PFDN2, Prefoldin subunit 2, Canis lupus

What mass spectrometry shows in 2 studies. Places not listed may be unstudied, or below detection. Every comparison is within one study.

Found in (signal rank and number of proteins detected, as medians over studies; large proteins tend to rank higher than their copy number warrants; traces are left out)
endothelial colony-forming cells [no. 1300 of 7200 (1 study)]
SI-6 cells (Canis lupus familiaris with Influenza A virus) [no. 760 of 1300 (1 study)]
MDCK cells (Canis lupus familiaris with Influenza A virus) [no. 780 of 1300 (1 study)]